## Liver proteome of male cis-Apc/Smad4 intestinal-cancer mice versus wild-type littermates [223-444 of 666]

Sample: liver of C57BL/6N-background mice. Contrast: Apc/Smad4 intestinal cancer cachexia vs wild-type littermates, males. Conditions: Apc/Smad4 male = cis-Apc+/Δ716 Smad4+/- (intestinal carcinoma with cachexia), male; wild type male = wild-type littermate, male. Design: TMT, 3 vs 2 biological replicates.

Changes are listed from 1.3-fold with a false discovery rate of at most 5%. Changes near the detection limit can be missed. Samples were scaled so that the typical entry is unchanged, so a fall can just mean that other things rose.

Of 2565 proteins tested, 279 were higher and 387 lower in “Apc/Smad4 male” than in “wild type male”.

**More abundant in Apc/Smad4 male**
gene	protein name	fold	consistent replicates
Txndc12	Thioredoxin domain-containing protein 12	1.5-fold	3/3
Fbxo6	F-box only protein 6	1.5-fold	3/3
Arg1	Arginase-1	1.5-fold	3/3
Tm7sf2	Delta(14)-sterol reductase TM7SF2	1.5-fold	3/3
Ifitm2	Interferon-induced transmembrane protein 2	1.5-fold	3/3
Anpep	Aminopeptidase N	1.5-fold	3/3
Hmox1	Heme oxygenase 1	1.5-fold	3/3
Spcs3	Signal peptidase complex subunit 3	1.5-fold	3/3
Fabp4	Fatty acid-binding protein, adipocyte	1.5-fold	3/3
Rpn1	Dolichyl-diphosphooligosaccharide--protein glycosyltransferase subunit 1	1.5-fold	3/3
Nmral1	NmrA-like family domain-containing protein 1	1.5-fold	3/3
Cbr1	Carbonyl reductase [NADPH] 1	1.5-fold	3/3
Ggcx	Vitamin K-dependent gamma-carboxylase	1.5-fold	3/3
Dstn	Destrin	1.5-fold	3/3
Clu	Clusterin	1.5-fold	3/3
Ctsc	Dipeptidyl peptidase 1	1.5-fold	3/3
Hacd2	Very-long-chain (3R)-3-hydroxyacyl-CoA dehydratase 2	1.5-fold	3/3
Nucks1	Nuclear ubiquitous casein and cyclin-dependent kinase substrate 1	1.5-fold	3/3
Stt3b	Dolichyl-diphosphooligosaccharide--protein glycosyltransferase subunit STT3B	1.5-fold	3/3
Nup98	Nuclear pore complex protein Nup98-Nup96	1.5-fold	3/3
Gpi	Glucose-6-phosphate isomerase	1.5-fold	3/3
Arl1	ADP-ribosylation factor-like protein 1	1.5-fold	3/3
Soat2	Sterol O-acyltransferase 2	1.5-fold	3/3
Snx2	Sorting nexin-2	1.5-fold	3/3
Prcp	Lysosomal Pro-X carboxypeptidase	1.5-fold	3/3
Pter	N-acetyltaurine hydrolase	1.5-fold	3/3
Myl12b	Myosin regulatory light chain 12B	1.5-fold	3/3
Rpl22l1	Ribosomal protein eL22-like 1	1.5-fold	3/3
Clpb	Mitochondrial disaggregase	1.5-fold	3/3
Rpn2	Dolichyl-diphosphooligosaccharide--protein glycosyltransferase subunit 2	1.5-fold	3/3
Marcks	Myristoylated alanine-rich C-kinase substrate	1.5-fold	3/3
Tbc1d8b	TBC1 domain family member 8B	1.4-fold	3/3
Cybb	NADPH oxidase 2	1.4-fold	3/3
Coro1c	Coronin-1C	1.4-fold	3/3
Cldn3	Claudin-3	1.4-fold	3/3
H1-4	Histone H1.4	1.4-fold	3/3
Man2a1	Alpha-mannosidase 2	1.4-fold	3/3
As3mt	Arsenite methyltransferase	1.4-fold	3/3
Tpi1	Triosephosphate isomerase	1.4-fold	3/3
Sts	Steryl-sulfatase	1.4-fold	3/3
Raly	RNA-binding protein Raly	1.4-fold	3/3
Atxn2l	Ataxin-2-like protein	1.4-fold	3/3
P4hb	Protein disulfide-isomerase	1.4-fold	3/3
Hsd17b7	3-keto-steroid reductase/17-beta-hydroxysteroid dehydrogenase 7	1.4-fold	3/3
Col1a2	Collagen alpha-2(I) chain	1.4-fold	3/3
Cap1	Adenylyl cyclase-associated protein 1	1.4-fold	3/3
Nid1	Nidogen-1	1.4-fold	3/3
Lgmn	Legumain	1.4-fold	3/3
Safb	Scaffold attachment factor B1	1.4-fold	3/3
Snrpb	Small nuclear ribonucleoprotein-associated protein B	1.4-fold	3/3
Gorasp2	Golgi reassembly-stacking protein 2	1.4-fold	3/3
Ppp2cb	Serine/threonine-protein phosphatase 2A catalytic subunit beta isoform	1.4-fold	3/3
Dnajb11	DnaJ homolog subfamily B member 11	1.4-fold	3/3
Mydgf	Myeloid-derived growth factor	1.4-fold	3/3
Slc25a4	ADP/ATP translocase 1	1.4-fold	3/3
Fkbp5	Peptidyl-prolyl cis-trans isomerase FKBP5	1.4-fold	3/3
Hnrnpll	Heterogeneous nuclear ribonucleoprotein L-like	1.4-fold	3/3
Arpc1b	Actin-related protein 2/3 complex subunit 1B	1.4-fold	3/3
Ostf1	Osteoclast-stimulating factor 1	1.4-fold	3/3
Pafah1b3	Platelet-activating factor acetylhydrolase IB subunit alpha1	1.4-fold	3/3
H2ax	Histone H2AX	1.4-fold	3/3
Mat1a	S-adenosylmethionine synthase isoform type-1	1.4-fold	3/3
Pdia3	Protein disulfide-isomerase A3	1.4-fold	3/3
Ago2	Protein argonaute-2	1.4-fold	3/3
Stt3a	Dolichyl-diphosphooligosaccharide--protein glycosyltransferase subunit STT3A	1.4-fold	3/3
Sec61a1	Protein transport protein Sec61 subunit alpha isoform 1	1.4-fold	3/3
Slc30a1	Proton-coupled zinc antiporter SLC30A1	1.4-fold	3/3
Tor1aip2	Torsin-1A-interacting protein 2	1.4-fold	3/3
Cyp39a1	24-hydroxycholesterol 7-alpha-hydroxylase	1.4-fold	3/3
Scamp1	Secretory carrier-associated membrane protein 1	1.4-fold	3/3
Cltb	Clathrin light chain B	1.4-fold	3/3
Dusp3	Dual specificity protein phosphatase 3	1.4-fold	3/3
Anxa1	Annexin A1	1.4-fold	3/3
Sec61b	Protein transport protein Sec61 subunit beta	1.4-fold	3/3
Ap1g1	AP-1 complex subunit gamma-1	1.4-fold	3/3
Shtn1	Shootin-1	1.4-fold	3/3
Mrpl15	Large ribosomal subunit protein uL15m	1.4-fold	3/3
Lasp1	LIM and SH3 domain protein 1	1.4-fold	3/3
Hmox2	Heme oxygenase 2	1.4-fold	3/3
Mvp	Major vault protein	1.4-fold	3/3
Efhd2	EF-hand domain-containing protein D2	1.4-fold	3/3
Mrpl1	Large ribosomal subunit protein uL1m	1.4-fold	3/3
Afdn	Afadin	1.4-fold	3/3
Arf1	ADP-ribosylation factor 1	1.4-fold	3/3
Cbx3	Chromobox protein homolog 3	1.4-fold	3/3
H1-1	Histone H1.1	1.4-fold	3/3
Hspa5	Endoplasmic reticulum chaperone BiP	1.4-fold	3/3
H2bc18	Histone H2B type 2-B	1.4-fold	3/3
Map2k4	Dual specificity mitogen-activated protein kinase kinase 4	1.4-fold	3/3
Ddost	Dolichyl-diphosphooligosaccharide--protein glycosyltransferase 48 kDa subunit	1.4-fold	3/3
Pdlim1	PDZ and LIM domain protein 1	1.4-fold	3/3
Pmvk	Phosphomevalonate kinase	1.4-fold	3/3
Rer1	Protein RER1	1.4-fold	3/3
Itih4	Inter alpha-trypsin inhibitor, heavy chain 4	1.4-fold	3/3
Hnrnpa1	Heterogeneous nuclear ribonucleoprotein A1	1.4-fold	3/3
Crip2	Cysteine-rich protein 2	1.4-fold	3/3
Sf1	Splicing factor 1	1.4-fold	3/3
Pef1	Peflin	1.4-fold	3/3
Ahsg	Alpha-2-HS-glycoprotein	1.4-fold	3/3
Atg16l1	Autophagy-related protein 16-1	1.4-fold	3/3
Picalm	Phosphatidylinositol-binding clathrin assembly protein	1.4-fold	3/3
Inhca	Inhibitor of carbonic anhydrase	1.4-fold	3/3
Pzp	Pregnancy zone protein	1.4-fold	3/3
Tpm4	Tropomyosin alpha-4 chain	1.4-fold	3/3
Ank3	Ankyrin-3	1.3-fold	3/3
Myh9	Myosin-9	1.3-fold	3/3
Hacd3	Very-long-chain (3R)-3-hydroxyacyl-CoA dehydratase 3	1.3-fold	3/3
Dpy19l1	Protein C-mannosyl-transferase DPY19L1	1.3-fold	3/3
Sf3a1	Splicing factor 3A subunit 1	1.3-fold	3/3
Api5	Apoptosis inhibitor 5	1.3-fold	3/3
Srrm1	Serine/arginine repetitive matrix protein 1	1.3-fold	3/3

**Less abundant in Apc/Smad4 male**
gene	name	fold	consistent replicates
Ass1	Argininosuccinate synthase	1.7-fold	3/3
Gclc	Glutamate--cysteine ligase catalytic subunit	1.7-fold	3/3
Retsat	All-trans-retinol 13,14-reductase	1.7-fold	3/3
Ugdh	UDP-glucose 6-dehydrogenase	1.7-fold	3/3
Ddt	D-dopachrome decarboxylase	1.7-fold	3/3
Ugt3a1	UDP-glucuronosyltransferase 3A1	1.7-fold	3/3
Nat8f1	N-acetyltransferase 8F1	1.7-fold	3/3
Ociad2	OCIA domain-containing protein 2	1.7-fold	3/3
Acly	ATP-citrate synthase	1.7-fold	3/3
Creg1	Protein CREG1	1.7-fold	3/3
Lactb2	Endoribonuclease LACTB2	1.7-fold	3/3
Eci1	Enoyl-CoA delta isomerase 1, mitochondrial	1.7-fold	3/3
Sarnp	SAP domain-containing ribonucleoprotein	1.6-fold	3/3
Mug1	Murinoglobulin-1	1.6-fold	3/3
Crot	Peroxisomal carnitine O-octanoyltransferase	1.6-fold	3/3
Hal	Histidine ammonia-lyase	1.6-fold	3/3
Gsta3	Glutathione S-transferase A3	1.6-fold	3/3
Tdo2	Tryptophan 2,3-dioxygenase	1.6-fold	3/3
Mib1	E3 ubiquitin-protein ligase MIB1	1.6-fold	3/3
Thrsp	Thyroid hormone-inducible hepatic protein	1.6-fold	3/3
Scd1	Acyl-CoA desaturase 1	1.6-fold	3/3
Ivd	Isovaleryl-CoA dehydrogenase, mitochondrial	1.6-fold	3/3
Map2k3	Dual specificity mitogen-activated protein kinase kinase 3	1.6-fold	3/3
Cyp2j5	Cytochrome P450 2J5	1.6-fold	3/3
Acadsb	Short/branched chain specific acyl-CoA dehydrogenase, mitochondrial	1.6-fold	3/3
Ces2c	Acylcarnitine hydrolase	1.6-fold	3/3
Cyp2f2	Cytochrome P450 2F2	1.6-fold	3/3
Scp2	Sterol carrier protein 2	1.6-fold	3/3
Ugt2a3	UDP-glucuronosyltransferase 2A3	1.6-fold	3/3
Rsl1d1	Ribosomal L1 domain-containing protein 1	1.6-fold	3/3
Ugp2	UTP--glucose-1-phosphate uridylyltransferase	1.6-fold	3/3
Vamp7	Vesicle-associated membrane protein 7	1.6-fold	3/3
Rmdn2	Regulator of microtubule dynamics protein 2	1.6-fold	3/3
Nqo2	Ribosyldihydronicotinamide dehydrogenase [quinone]	1.6-fold	3/3
Rgn	Regucalcin	1.6-fold	3/3
Mdh1	Malate dehydrogenase, cytoplasmic	1.6-fold	3/3
Decr1	2,4-dienoyl-CoA reductase [(3E)-enoyl-CoA-producing], mitochondrial	1.6-fold	3/3
Slco1b2	Solute carrier organic anion transporter family member 1B2	1.6-fold	3/3
Glyat	Glycine N-acyltransferase	1.6-fold	3/3
Chchd3	MICOS complex subunit Mic19	1.6-fold	3/3
Sardh	Sarcosine dehydrogenase, mitochondrial	1.6-fold	3/3
Reep6	Receptor expression-enhancing protein 6	1.6-fold	3/3
Mgll	Monoglyceride lipase	1.6-fold	3/3
Sec14l2	SEC14-like protein 2	1.6-fold	3/3
Park7	Parkinson disease protein 7 homolog	1.6-fold	3/3
Bdh1	D-beta-hydroxybutyrate dehydrogenase, mitochondrial	1.6-fold	3/3
Pon1	Serum paraoxonase/arylesterase 1	1.6-fold	3/3
Cmah	Cytidine monophosphate-N-acetylneuraminic acid hydroxylase	1.6-fold	3/3
Acsf2	Medium-chain acyl-CoA ligase ACSF2, mitochondrial	1.6-fold	3/3
Eno2	Gamma-enolase	1.6-fold	3/3
Carhsp1	Calcium-regulated heat stable protein 1	1.5-fold	3/3
Isoc2b	Isochorismatase domain-containing protein 2B	1.5-fold	3/3
Phyhd1	Phytanoyl-CoA dioxygenase domain-containing protein 1	1.5-fold	3/3
Pecr	Peroxisomal trans-2-enoyl-CoA reductase	1.5-fold	3/3
Acss3	Acyl-CoA synthetase short-chain family member 3, mitochondrial	1.5-fold	3/3
Slc2a2	Solute carrier family 2, facilitated glucose transporter member 2	1.5-fold	3/3
Slc10a1	Hepatic sodium/bile acid cotransporter	1.5-fold	3/3
Dhtkd1	2-oxoadipate dehydrogenase complex component E1	1.5-fold	3/3
Aadac	Arylacetamide deacetylase	1.5-fold	3/3
Suox	Sulfite oxidase, mitochondrial	1.5-fold	3/3
Cyp2d9	Cytochrome P450 2D9	1.5-fold	3/3
Isoc2a	Isochorismatase domain-containing protein 2A	1.5-fold	3/3
Cyp4f14	Leukotriene-B4 omega-hydroxylase 3	1.5-fold	3/3
Fam210a	Protein FAM210A	1.5-fold	3/3
Qdpr	Dihydropteridine reductase	1.5-fold	3/3
Oxa1l	Mitochondrial inner membrane protein OXA1L	1.5-fold	3/3
Bhmt2	S-methylmethionine--homocysteine S-methyltransferase BHMT2	1.5-fold	3/3
Coq9	Ubiquinone biosynthesis protein COQ9, mitochondrial	1.5-fold	3/3
Lsm3	U6 snRNA-associated Sm-like protein LSm3	1.5-fold	3/3
Ftcd	Formimidoyltransferase-cyclodeaminase	1.5-fold	3/3
Phyh	Phytanoyl-CoA dioxygenase, peroxisomal	1.5-fold	3/3
Sult1b1	Sulfotransferase 1B1	1.5-fold	3/3
Myo6	Unconventional myosin-VI	1.5-fold	3/3
Fdx1	Adrenodoxin, mitochondrial	1.5-fold	3/3
Ces1d	Carboxylesterase 1D	1.5-fold	3/3
Hspa1a	Heat shock 70 kDa protein 1A	1.5-fold	3/3
Ndufs3	NADH dehydrogenase [ubiquinone] iron-sulfur protein 3, mitochondrial	1.5-fold	3/3
Micos13	MICOS complex subunit MIC13	1.5-fold	3/3
Sugct	Succinyl-CoA:glutarate CoA-transferase	1.5-fold	3/3
Aldh5a1	Succinate-semialdehyde dehydrogenase, mitochondrial	1.5-fold	3/3
Mcm2	DNA replication licensing factor MCM2	1.5-fold	3/3
Vwa8	von Willebrand factor A domain-containing protein 8	1.5-fold	3/3
Acot4	Peroxisomal succinyl-coenzyme A thioesterase	1.5-fold	3/3
Acsm5	Acyl-coenzyme A synthetase ACSM5, mitochondrial	1.5-fold	3/3
Lap3	Cytosol aminopeptidase	1.5-fold	3/3
Gls2	Glutaminase liver isoform, mitochondrial	1.5-fold	3/3
Aldh6a1	Methylmalonate-semialdehyde/malonate-semialdehyde dehydrogenase [acylating], mitochondrial	1.5-fold	3/3
Slc16a10	Monocarboxylate transporter 10	1.5-fold	3/3
Mocos	Molybdenum cofactor sulfurase	1.5-fold	3/3
Asgr2	Asialoglycoprotein receptor 2	1.5-fold	3/3
Ndrg2	Protein NDRG2	1.5-fold	3/3
Aacs	Acetoacetyl-CoA synthetase	1.5-fold	3/3
Fahd2a	Oxaloacetate tautomerase Fahd2a, mitochondrial	1.5-fold	3/3
Pebp1	Phosphatidylethanolamine-binding protein 1	1.5-fold	3/3
Arpc1a	Actin-related protein 2/3 complex subunit 1A	1.5-fold	3/3
Fam234a	Protein FAM234A	1.5-fold	3/3
Paip1	Polyadenylate-binding protein-interacting protein 1	1.5-fold	3/3
L2hgdh	L-2-hydroxyglutarate dehydrogenase, mitochondrial	1.5-fold	3/3
Ndufb11	NADH dehydrogenase [ubiquinone] 1 beta subcomplex subunit 11, mitochondrial	1.5-fold	3/3
Mgst1	Microsomal glutathione S-transferase 1	1.5-fold	3/3
Pccb	Propionyl-CoA carboxylase beta chain, mitochondrial	1.5-fold	3/3
Kynu	Kynureninase	1.5-fold	3/3
Kpna3	Importin subunit alpha-4	1.5-fold	3/3
Gm4952	Glycine N-acyltransferase-like protein	1.5-fold	3/3
Akr1c13	Aldo-keto reductase family 1 member C13	1.5-fold	3/3
Prdx6	Peroxiredoxin-6	1.5-fold	3/3
Acy3	N-acyl-aromatic-L-amino acid amidohydrolase (carboxylate-forming)	1.5-fold	3/3
Aco2	Aconitate hydratase, mitochondrial	1.4-fold	3/3
Atp5f1d	ATP synthase F(1) complex subunit delta, mitochondrial	1.4-fold	3/3
Tinagl1	Tubulointerstitial nephritis antigen-like	1.4-fold	3/3
Cryl1	Lambda-crystallin homolog	1.4-fold	3/3